nreC (Oxygen regulatory protein NreC) in Staphylococcus aureus

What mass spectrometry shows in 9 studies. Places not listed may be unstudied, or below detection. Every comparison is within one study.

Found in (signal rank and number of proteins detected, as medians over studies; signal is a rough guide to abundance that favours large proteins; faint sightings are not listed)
cultured cells; rank 870 of 1500 (6 studies, 480 to 1100)

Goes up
monensin-resistant mutant 1 vs susceptible parent strain — Staphylococcus aureus USA300 JE2 strains grown in Mueller-Hinton broth — 1.3-fold (n=2)
monensin-resistant mutant 2 vs susceptible parent strain — Staphylococcus aureus USA300 JE2 strains grown in Mueller-Hinton broth — 1.5-fold (n=2)

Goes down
pooled human serum (2 h) vs RPMI 1640 medium (2 h) — Staphylococcus aureus strain BPH2819 cultured cells — 5.8-fold (n=6)
crizotinib (0.5x MIC, 1 h) vs untreated — S. aureus Newman cultured in TSB — 2.8-fold (n=3)
crizotinib (0.5x MIC, 2 h) vs untreated — S. aureus Newman cultured in TSB — 2.6-fold (n=3)
500 µM 2,2-dipyridyl (6 h) vs untreated — Staphylococcus aureus USA300 LAC wild-type cells grown in TSB — 5.5-fold (n=3)
6 µM L15 (5 h) vs DMSO — Staphylococcus aureus USA300 Lac (JE2) cells — 2.8-fold (n=4)